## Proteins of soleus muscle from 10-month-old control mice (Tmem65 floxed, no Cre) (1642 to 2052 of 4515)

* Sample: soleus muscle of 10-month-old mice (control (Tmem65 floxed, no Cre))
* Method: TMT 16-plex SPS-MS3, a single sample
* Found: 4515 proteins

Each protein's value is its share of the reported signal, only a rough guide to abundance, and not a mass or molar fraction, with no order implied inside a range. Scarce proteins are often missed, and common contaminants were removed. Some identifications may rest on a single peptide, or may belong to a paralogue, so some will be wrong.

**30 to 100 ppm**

| gene | protein name |
| --- | --- |
| Abcb10 | ATP-binding cassette sub-family B member 10, mitochondrial |
| Abcb11 | Bile salt export pump |
| Abcc9 | ATP-binding cassette sub-family C member 9 |
| Acbd3 | Golgi resident protein GCP60 |
| Acin1 | Apoptotic chromatin condensation inducer in the nucleus |
| Acox3 | Peroxisomal acyl-coenzyme A oxidase 3 |
| Acp6 | Lysophosphatidic acid phosphatase type 6 |
| Actl6b | Actin-like protein 6B |
| Actr1a | Alpha-centractin |
| Actr1b | Beta-centractin |
| Actr2 | Actin-related protein 2 |
| Add1 | Alpha-adducin |
| Ado | 2-aminoethanethiol dioxygenase |
| Agk | Acylglycerol kinase, mitochondrial |
| Agrn | Agrin |
| Ak4 | Adenylate kinase 4, mitochondrial |
| Akr1b7 | Aldo-keto reductase family 1 member B7 |
| Alad | Delta-aminolevulinic acid dehydratase |
| Aldh1l2 | Mitochondrial 10-formyltetrahydrofolate dehydrogenase |
| Aldh9a1 | 4-trimethylaminobutyraldehyde dehydrogenase |
| Alkbh7 | Alpha-ketoglutarate-dependent dioxygenase alkB homolog 7, mitochondrial |
| Alpl | Alkaline phosphatase, tissue-nonspecific isozyme |
| Aox3 | Aldehyde oxidase 3 |
| Ap2b1 | AP-2 complex subunit beta |
| Api5 | Apoptosis inhibitor 5 |
| Apoe | Apolipoprotein E |
| Arcn1 | Coatomer subunit delta |
| Arfgap2 | ADP-ribosylation factor GTPase-activating protein 2 |
| Arhgdib | Rho GDP-dissociation inhibitor 2 |
| Armc1 | Armadillo repeat-containing protein 1 |
| Armc10 | Armadillo repeat-containing protein 10 |
| Arpc5l | Actin-related protein 2/3 complex subunit 5-like protein |
| Art3 | Ecto-ADP-ribosyltransferase 3 |
| Asah1 | Acid ceramidase |
| Asns | Asparagine synthetase [glutamine-hydrolyzing] |
| Asph | Aspartyl/asparaginyl beta-hydroxylase |
| Atg7 | Ubiquitin-like modifier-activating enzyme ATG7 |
| Atl3 | Atlastin-3 |
| Atp2b1 | Plasma membrane calcium-transporting ATPase 1 |
| Atp5if1 | ATPase inhibitor, mitochondrial |
| Atp6v1f | V-type proton ATPase subunit F |
| Atpaf1 | ATP synthase mitochondrial F1 complex assembly factor 1 |
| Avil | Advillin |
| B2m | Beta-2-microglobulin |
| Bag6 | Large proline-rich protein BAG6 |
| Baz2a | Bromodomain adjacent to zinc finger domain protein 2A |
| Bbof1 | Basal body-orientation factor 1 |
| Becn2 | Beclin-2 |
| Bnip3 | BCL2/adenovirus E1B 19 kDa protein-interacting protein 3 |
| Bola1 | BolA-like protein 1 |
| Brox | BRO1 domain-containing protein BROX |
| Btg3 | Protein BTG3 |
| Casp8ap2 | CASP8-associated protein 2 |
| Ccdc124 | Coiled-coil domain-containing protein 124 |
| Ccdc25 | Coiled-coil domain-containing protein 25 |
| Ccdc47 | PAT complex subunit CCDC47 |
| Ccdc91 | Coiled-coil domain-containing protein 91 |
| Ccs | Copper chaperone for superoxide dismutase |
| Cd9 | CD9 antigen |
| Cdk5 | Cyclin-dependent kinase 5 |
| Cep290 | Centrosomal protein of 290 kDa |
| Cep76 | Centrosomal protein of 76 kDa |
| Chchd7 | Coiled-coil-helix-coiled-coil-helix domain-containing protein 7 |
| Chmp1a | Charged multivesicular body protein 1a |
| Chmp2a | Charged multivesicular body protein 2a |
| Chmp2b | Charged multivesicular body protein 2b |
| Chp1 | Calcineurin B homologous protein 1 |
| Cibar2 | CBY1-interacting BAR domain-containing protein 2 |
| Clasp1 | CLIP-associating protein 1 |
| Clec4g | C-type lectin domain family 4 member G |
| Clic5 | Chloride intracellular channel protein 5 |
| Clk2 | Dual specificity protein kinase CLK2 |
| Clpp | ATP-dependent Clp protease proteolytic subunit, mitochondrial |
| Coa6 | Cytochrome c oxidase assembly factor 6 homolog |
| Col14a1 | Collagen alpha-1(XIV) chain |
| Col6a6 | Collagen alpha-6(VI) chain |
| Col7a1 | Collagen alpha-1(VII) chain |
| Comt | Catechol O-methyltransferase |
| Copg1 | Coatomer subunit gamma-1 |
| Cops5 | COP9 signalosome complex subunit 5 |
| Cops7a | COP9 signalosome complex subunit 7a |
| Cops8 | COP9 signalosome complex subunit 8 |
| Cox14 | Cytochrome c oxidase assembly protein COX14 |
| Cpox | Oxygen-dependent coproporphyrinogen-III oxidase, mitochondrial |
| Crip2 | Cysteine-rich protein 2 |
| Csnk2a1 | Casein kinase II subunit alpha |
| Csnk2b | Casein kinase II subunit beta |
| Ctdspl | CTD small phosphatase-like protein |
| Ctnnd1 | Catenin delta-1 |
| Cyb5b | Cytochrome b5 type B |
| Dap | Death-associated protein 1 |
| Dbnl | Drebrin-like protein |
| Dcaf6 | DDB1- and CUL4-associated factor 6 |
| Dcakd | Dephospho-CoA kinase domain-containing protein |
| Ddrgk1 | DDRGK domain-containing protein 1 |
| Ddx17 | Probable ATP-dependent RNA helicase DDX17 |
| Dglucy | D-glutamate cyclase, mitochondrial |
| Dis3 | Exosome complex exonuclease RRP44 |
| Dlg1 | Disks large homolog 1 |
| Dnaja1 | DnaJ homolog subfamily A member 1 |
| Dnajb11 | DnaJ homolog subfamily B member 11 |
| Dnajc3 | DnaJ homolog subfamily C member 3 |
| Dnm2 | Dynamin-2 |
| Dnm3 | Dynamin-3 |
| Dnmt3a | DNA (cytosine-5)-methyltransferase 3A |
| Dpysl3 | Dihydropyrimidinase-related protein 3 |
| Drg1 | Developmentally-regulated GTP-binding protein 1 |
| Dusp8 | Dual specificity protein phosphatase 8 |
| Eci2 | Enoyl-CoA delta isomerase 2 |
| Ecsit | Evolutionarily conserved signaling intermediate in Toll pathway, mitochondrial |
| Eef1akmt1 | EEF1A lysine methyltransferase 1 |
| Efl1 | Elongation factor-like GTPase 1 |
| Eftud2 | 116 kDa U5 small nuclear ribonucleoprotein component |
| Eif3i | Eukaryotic translation initiation factor 3 subunit I |
| Eif3k | Eukaryotic translation initiation factor 3 subunit K |
| Eml1 | Echinoderm microtubule-associated protein-like 1 |
| Ensa | Alpha-endosulfine |
| Epb41 | Protein 4.1 |
| Epdr1 | Mammalian ependymin-related protein 1 |
| Epx | Eosinophil peroxidase |
| Erap1 | Endoplasmic reticulum aminopeptidase 1 |
| Erc1 | ELKS/Rab6-interacting/CAST family member 1 |
| Eri3 | ERI1 exoribonuclease 3 |
| Erp29 | Endoplasmic reticulum resident protein 29 |
| Ewsr1 | RNA-binding protein EWS |
| Fam114a2 | Protein FAM114A2 |
| FAM120A | Constitutive coactivator of PPAR-gamma-like protein 1 |
| Fam149a | Protein FAM149A |
| Fam162a | Protein FAM162A |
| Fam185a | Protein FAM185A |
| Fam25a | Protein FAM25A |
| Fam83a | Protein FAM83A |
| Fbln5 | Fibulin-5 |
| Fdx1 | Adrenodoxin, mitochondrial |
| Fitm1 | Fat storage-inducing transmembrane protein 1 |
| Fkbp1a | Peptidyl-prolyl cis-trans isomerase FKBP1A |
| Fkbp9 | Peptidyl-prolyl cis-trans isomerase FKBP9 |
| Fmo1 | Flavin-containing monooxygenase 1 |
| Foxn4 | Forkhead box protein N4 |
| Fscn1 | Fascin |
| Fxyd1 | Phospholemman |
| Gabarap | Gamma-aminobutyric acid receptor-associated protein |
| Galnt6 | Polypeptide N-acetylgalactosaminyltransferase 6 |
| Gas2l3 | GAS2-like protein 3 |
| Gclc | Glutamate--cysteine ligase catalytic subunit |
| Glg1 | Golgi apparatus protein 1 |
| Glrx5 | Glutaredoxin-related protein 5, mitochondrial |
| Gls | Glutaminase kidney isoform, mitochondrial |
| Gnb1 | Guanine nucleotide-binding protein G(I)/G(S)/G(T) subunit beta-1 |
| Gnb2 | Guanine nucleotide-binding protein G(I)/G(S)/G(T) subunit beta-2 |
| Gphn | Gephyrin |
| Grsf1 | G-rich sequence factor 1 |
| Gsdma | Gasdermin-A |
| H2ax | Histone H2AX |
| Hbb-b1 | Hemoglobin subunit beta-1 |
| Hif1an | Hypoxia-inducible factor 1-alpha inhibitor |
| Hint3 | Adenosine 5'-monophosphoramidase HINT3 |
| Hivep3 | Transcription factor HIVEP3 |
| Hmcn2 | Hemicentin-2 |
| Hmgn1 | Non-histone chromosomal protein HMG-14 |
| Hnrnpf | Heterogeneous nuclear ribonucleoprotein F |
| Hps3 | BLOC-2 complex member HPS3 |
| Hspa4l | Heat shock 70 kDa protein 4L |
| Htatip2 | Protein HTATIP2 |
| Icam2 | Intercellular adhesion molecule 2 |
| Ighg2b | Immunoglobulin heavy constant gamma 2B |
| Impa2 | Inositol monophosphatase 2 |
| Ipo4 | Importin-4 |
| Ipo9 | Importin-9 |
| Ist1 | IST1 homolog |
| Itgav | Integrin alpha-V |
| Itih1 | Inter-alpha-trypsin inhibitor heavy chain H1 |
| Itih3 | Inter-alpha-trypsin inhibitor heavy chain H3 |
| Jam3 | Junctional adhesion molecule C |
| Kgd4 | Alpha-ketoglutarate dehydrogenase component 4 |
| Khk | Ketohexokinase |
| Kiaa1210 | Acrosomal protein KIAA1210 |
| Kif19 | Kinesin-like protein KIF19 |
| Kif1b | Kinesin-like protein KIF1B |
| Kif5a | Kinesin heavy chain isoform 5A |
| Klc1 | Kinesin light chain 1 |
| Klhl31 | Kelch-like protein 31 |
| Kpna3 | Importin subunit alpha-4 |
| Las1l | Ribosomal biogenesis protein LAS1L |
| Lipe | Hormone-sensitive lipase |
| Lpcat3 | Lysophospholipid acyltransferase 5 |
| Lrrc17 | Leucine-rich repeat-containing protein 17 |
| Lrriq3 | Leucine-rich repeat and IQ domain-containing protein 3 |
| Ltv1 | Protein LTV1 homolog |
| Malrd1 | MAM and LDL-receptor class A domain-containing protein 1 |
| Map2k3 | Dual specificity mitogen-activated protein kinase kinase 3 |
| Mapkapk2 | MAP kinase-activated protein kinase 2 |
| Mapre2 | Microtubule-associated protein RP/EB family member 2 |
| Mapre3 | Microtubule-associated protein RP/EB family member 3 |
| Marcks | Myristoylated alanine-rich C-kinase substrate |
| Memo1 | Protein MEMO1 |
| Metap1 | Methionine aminopeptidase 1 |
| Metap2 | Methionine aminopeptidase 2 |
| Mfap5 | Microfibrillar-associated protein 5 |
| Mfge8 | Lactadherin |
| Mgst1 | Microsomal glutathione S-transferase 1 |
| Mipep | Mitochondrial intermediate peptidase |
| Mlec | Malectin |
| Mmaa | Methylmalonic aciduria type A homolog, mitochondrial |
| Mmab | Corrinoid adenosyltransferase MMAB |
| Mob2 | MOB kinase activator 2 |
| Mpv17 | Mitochondrial inner membrane protein Mpv17 |
| Mrc1 | Macrophage mannose receptor 1 |
| Mrpl11 | Large ribosomal subunit protein uL11m |
| Mrpl13 | Large ribosomal subunit protein uL13m |
| Mrpl17 | Large ribosomal subunit protein bL17m |
| Mrpl19 | Large ribosomal subunit protein bL19m |
| Mrpl2 | Large ribosomal subunit protein uL2m |
| Mrpl22 | Large ribosomal subunit protein uL22m |
| Mrpl40 | Large ribosomal subunit protein mL40 |
| Mrpl47 | Large ribosomal subunit protein uL29m |
| Mrps15 | Small ribosomal subunit protein uS15m |
| Mrps22 | Small ribosomal subunit protein mS22 |
| Mrps26 | Small ribosomal subunit protein mS26 |
| Mrps34 | Small ribosomal subunit protein mS34 |
| mt-Nd2 | NADH-ubiquinone oxidoreductase chain 2 |
| Mtdh | Protein LYRIC |
| Mtfp1 | Mitochondrial fission process protein 1 |
| Mtfr1l | Mitochondrial fission regulator 1-like |
| Mtnd5 | NADH-ubiquinone oxidoreductase chain 5 |
| Mtr | Methionine synthase |
| Myo7a | Unconventional myosin-VIIa |
| Naa15 | N-alpha-acetyltransferase 15, NatA auxiliary subunit |
| Napsa | Napsin-A |
| Nasp | Nuclear autoantigenic sperm protein |
| Ndrg1 | Protein NDRG1 |
| Ndufaf3 | NADH dehydrogenase [ubiquinone] 1 alpha subcomplex assembly factor 3 |
| Nedd8 | Ubiquitin-like protein NEDD8 |
| Nefh | Neurofilament heavy polypeptide |
| Nek7 | Serine/threonine-protein kinase Nek7 |
| Nek9 | Serine/threonine-protein kinase Nek9 |
| Nfix | Nuclear factor 1 X-type |
| Nfu1 | NFU1 iron-sulfur cluster scaffold homolog, mitochondrial |
| Nln | Neurolysin, mitochondrial |
| Nmnat3 | Nicotinamide/nicotinic acid mononucleotide adenylyltransferase 3 |
| Nol3 | Nucleolar protein 3 |
| Nop58 | Nucleolar protein 58 |
| Npepl1 | Probable aminopeptidase NPEPL1 |
| Nqo2 | Ribosyldihydronicotinamide dehydrogenase [quinone] |
| Nt5c2 | Cytosolic purine 5'-nucleotidase |
| Nt5dc3 | 5'-nucleotidase domain-containing protein 3 |
| Nub1 | NEDD8 ultimate buster 1 |
| Nudcd3 | NudC domain-containing protein 3 |
| Nudt2 | Bis(5'-nucleosyl)-tetraphosphatase [asymmetrical] |
| Nudt3 | Diphosphoinositol polyphosphate phosphohydrolase 1 |
| Nudt8 | Mitochondrial coenzyme A diphosphatase NUDT8 |
| Numa1 | Nuclear mitotic apparatus protein 1 |
| Otulin | Ubiquitin thioesterase otulin |
| Oxa1l | Mitochondrial inner membrane protein OXA1L |
| Oxnad1 | Oxidoreductase NAD-binding domain-containing protein 1 |
| P4ha1 | Prolyl 4-hydroxylase subunit alpha-1 |
| Pakap | PALM2-AKAP2 fusion protein |
| Palld | Palladin |
| Palm | Paralemmin-1 |
| Parl | Presenilin-associated rhomboid-like protein, mitochondrial |
| Parvb | Beta-parvin |
| Pbdc1 | Protein PBDC1 |
| Pcbp1 | Poly(rC)-binding protein 1 |
| PcgF3 | Polycomb group RING finger protein 3 |
| Pcyt2 | Ethanolamine-phosphate cytidylyltransferase |
| Pdcl3 | Phosducin-like protein 3 |
| Pde12 | 2',5'-phosphodiesterase 12 |
| Pepd | Xaa-Pro dipeptidase |
| Per3 | Period circadian protein homolog 3 |
| Pfdn5 | Prefoldin subunit 5 |
| Phgdh | D-3-phosphoglycerate dehydrogenase |
| Phyh | Phytanoyl-CoA dioxygenase, peroxisomal |
| Picalm | Phosphatidylinositol-binding clathrin assembly protein |
| Pitpnb | Phosphatidylinositol transfer protein beta isoform |
| Pkd1l3 | Polycystin-1-like protein 3 |
| Plxdc2 | Plexin domain-containing protein 2 |
| Pmpcb | Mitochondrial-processing peptidase subunit beta |
| Pms2 | Mismatch repair endonuclease PMS2 |
| Podxl | Podocalyxin |
| Poldip2 | Polymerase delta-interacting protein 2 |
| Ppil1 | Peptidyl-prolyl cis-trans isomerase-like 1 |
| Ppme1 | Protein phosphatase methylesterase 1 |
| Ppp1cb | Serine/threonine-protein phosphatase PP1-beta catalytic subunit |
| Ppp1r12c | Protein phosphatase 1 regulatory subunit 12C |
| Ppp2r2a | Serine/threonine-protein phosphatase 2A 55 kDa regulatory subunit B alpha isoform |
| Ppp6c | Serine/threonine-protein phosphatase 6 catalytic subunit |
| Pptc7 | Protein phosphatase PTC7 homolog |
| Prdm1 | PR domain zinc finger protein 1 |
| Prph | Peripherin |
| Prps1 | Ribose-phosphate pyrophosphokinase 1 |
| Prrc1 | Protein PRRC1 |
| Psat1 | Phosphoserine aminotransferase |
| Psmb1 | Proteasome subunit beta type-1 |
| Psmd8 | 26S proteasome non-ATPase regulatory subunit 8 |
| Psmf1 | Proteasome inhibitor PI31 subunit |
| Ptgr3 | Prostaglandin reductase-3 |
| Ptms | Parathymosin |
| Pxmp2 | Peroxisomal membrane protein 2 |
| Pxn | Paxillin |
| Rab3gap2 | Rab3 GTPase-activating protein non-catalytic subunit |
| Rac1 | Ras-related C3 botulinum toxin substrate 1 |
| Ranbp1 | Ran-specific GTPase-activating protein |
| Rap2c | Ras-related protein Rap-2c |
| Rbm15 | RNA-binding protein 15 |
| Rbm28 | RNA-binding protein 28 |
| Rbm3 | RNA-binding protein 3 |
| Rbm46 | Probable RNA-binding protein 46 |
| Rbm8a | RNA-binding protein 8A |
| Rcsd1 | CapZ-interacting protein |
| Rer1 | Protein RER1 |
| Rheb | GTP-binding protein Rheb |
| Rhog | Rho-related GTP-binding protein RhoG |
| Rhot2 | Mitochondrial Rho GTPase 2 |
| Rnf114 | E3 ubiquitin-protein ligase RNF114 |
| Rnf2 | E3 ubiquitin-protein ligase RING2 |
| Rnpep | Aminopeptidase B |
| Rpa1 | Replication protein A 70 kDa DNA-binding subunit |
| Rpl37 | Large ribosomal subunit protein eL37 |
| Rpl38 | Large ribosomal subunit protein eL38 |
| Rpn2 | Dolichyl-diphosphooligosaccharide--protein glycosyltransferase subunit 2 |
| Rras | Ras-related protein R-Ras |
| RtcA | RNA 3'-terminal phosphate cyclase |
| Ruvbl1 | RuvB-like 1 |
| Sbno2 | Protein strawberry notch homolog 2 |
| Sec11a | Signal peptidase complex catalytic subunit SEC11A |
| Sec13 | Protein SEC13 homolog |
| Sema6d | Semaphorin-6D |
| Serpinb1a | Leukocyte elastase inhibitor A |
| Setd2 | Histone-lysine N-methyltransferase SETD2 |
| Sf3a1 | Splicing factor 3A subunit 1 |
| Sf3b3 | Splicing factor 3B subunit 3 |
| Sgcb | Beta-sarcoglycan |
| Sgcg | Gamma-sarcoglycan |
| Sh3bgrl | Adapter Sh3bgrl |
| Sh3bgrl3 | SH3 domain-binding glutamic acid-rich-like protein 3 |
| Sh3glb1 | Endophilin-B1 |
| Sh3kbp1 | SH3 domain-containing kinase-binding protein 1 |
| Shank1 | SH3 and multiple ankyrin repeat domains protein 1 |
| Sirt5 | NAD-dependent protein deacylase sirtuin-5, mitochondrial |
| Slc25a24 | Mitochondrial adenyl nucleotide antiporter SLC25A24 |
| Slc25a42 | Mitochondrial coenzyme A transporter SLC25A42 |
| Slc30a9 | Proton-coupled zinc antiporter SLC30A9, mitochondrial |
| Slc35f3 | Solute carrier family 35 member F3 |
| Slf1 | SMC5-SMC6 complex localization factor protein 1 |
| Slk | STE20-like serine/threonine-protein kinase |
| Smim20 | Small integral membrane protein 20 |
| Sms | Spermine synthase |
| Sntn | Sentan |
| Snx30 | Sorting nexin-30 |
| Sorbs3 | Vinexin |
| Spg7 | Mitochondrial inner membrane m-AAA protease component paraplegin |
| Srarp | Steroid receptor-associated and regulated protein |
| Srprb | Signal recognition particle receptor subunit beta |
| Srsf10 | Serine/arginine-rich splicing factor 10 |
| Srsf3 | Serine/arginine-rich splicing factor 3 |
| Srsf6 | Serine/arginine-rich splicing factor 6 |
| Ssc5d | Soluble scavenger receptor cysteine-rich domain-containing protein SSC5D |
| Stau1 | Double-stranded RNA-binding protein Staufen homolog 1 |
| Stk31 | Serine/threonine-protein kinase 31 |
| Stt3a | Dolichyl-diphosphooligosaccharide--protein glycosyltransferase subunit STT3A |
| Stxbp3 | Syntaxin-binding protein 3 |
| Supv3l1 | ATP-dependent RNA helicase SUPV3L1, mitochondrial |
| Taf4b | Transcription initiation factor TFIID subunit 4B |
| Tanc1 | Protein TANC1 |
| Taok2 | Serine/threonine-protein kinase TAO2 |
| Tatdn1 | Deoxyribonuclease TATDN1 |
| Tbce | Tubulin-specific chaperone E |
| Thumpd1 | THUMP domain-containing protein 1 |
| Timm29 | Mitochondrial import inner membrane translocase subunit Tim29 |
| Timm9 | Mitochondrial import inner membrane translocase subunit Tim9 |
| Tinagl1 | Tubulointerstitial nephritis antigen-like |
| Tmem143 | Transmembrane protein 143 |
| Tmem205 | Transmembrane protein 205 |
| Tmem223 | Transmembrane protein 223 |
| Tomm34 | Mitochondrial import receptor subunit TOM34 |
| Tomm40 | Mitochondrial import receptor subunit TOM40 homolog |
| Tomm5 | Mitochondrial import receptor subunit TOM5 homolog |
| Tpmt | Thiopurine S-methyltransferase |
| Triobp | TRIO and F-actin-binding protein |
| Trnt1 | CCA tRNA nucleotidyltransferase 1, mitochondrial |
| Tshz2 | Teashirt homolog 2 |
| Tst | Thiosulfate sulfurtransferase |
| Ttc7b | Tetratricopeptide repeat protein 7B |
| Txndc12 | Thioredoxin domain-containing protein 12 |
| Txndc5 | Thioredoxin domain-containing protein 5 |
| Txnl1 | Thioredoxin-like protein 1 |
| Txnrd2 | Thioredoxin reductase 2, mitochondrial |
| U2surp | U2 snRNP-associated SURP motif-containing protein |
| Ubac1 | Ubiquitin-associated domain-containing protein 1 |
| Ubap2 | Ubiquitin-associated protein 2 |
| Ube2d1 | Ubiquitin-conjugating enzyme E2 D1 |
| Ube2d3 | Ubiquitin-conjugating enzyme E2 D3 |
| Ube2f | NEDD8-conjugating enzyme UBE2F |
| Ube2i | SUMO-conjugating enzyme UBC9 |
| Ube2r2 | Ubiquitin-conjugating enzyme E2 R2 |
| Ufd1 | Ubiquitin recognition factor in ER-associated degradation protein 1 |
| Upf1 | Regulator of nonsense transcripts 1 |
| Usp2 | Ubiquitin carboxyl-terminal hydrolase 2 |
| Usp24 | Ubiquitin carboxyl-terminal hydrolase 24 |
| Usp4 | Ubiquitin carboxyl-terminal hydrolase 4 |
| Vat1 | Synaptic vesicle membrane protein VAT-1 homolog |
| Vav2 | Guanine nucleotide exchange factor VAV2 |
| Vps37c | Vacuolar protein sorting-associated protein 37C |
| Vta1 | Vacuolar protein sorting-associated protein VTA1 homolog |
| Wwc2 | Protein WWC2 |
| Xpo4 | Exportin-4 |
| Ykt6 | Synaptobrevin homolog YKT6 |
| Zbtb8os | Protein archease |
| Zc3h12c | Probable ribonuclease ZC3H12C |
| Zgrf1 | 5'-3' DNA helicase ZGRF1 |
| Zyx | Zyxin |